Title: Placental steroids and phthalate metabolite in rats on a marginal zinc diet with DEHP exposure

Pregnant Sprague-Dawley rats were fed a marginally zinc-deficient diet and exposed to di(2-ethylhexyl) phthalate (DEHP), and were compared with dams on a control diet without DEHP. Placentas were analysed with a targeted LC-MS/MS panel of steroid hormones and mono(2-ethylhexyl) phthalate (MEHP), the primary metabolite of DEHP. The placenta normally protects the fetus by converting active glucocorticoids to inactive forms, so its steroid profile is of interest under zinc shortage.

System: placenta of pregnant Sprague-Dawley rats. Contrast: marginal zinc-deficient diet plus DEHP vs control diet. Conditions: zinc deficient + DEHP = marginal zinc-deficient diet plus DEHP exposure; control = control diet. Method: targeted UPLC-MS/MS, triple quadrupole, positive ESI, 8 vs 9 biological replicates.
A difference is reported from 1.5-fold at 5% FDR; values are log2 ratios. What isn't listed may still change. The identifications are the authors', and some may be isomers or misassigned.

Of 15 compounds tested, 1 was higher and none lower in “zinc deficient + DEHP” than in “control”.

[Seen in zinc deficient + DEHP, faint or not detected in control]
name,replicates detected
Mono(2-ethylhexyl) phthalate,8/8

MEHP was not detected in control placentas, as expected for a metabolite of the administered phthalate. The comparison combines two interventions, so it cannot separate the effect of low zinc from that of DEHP.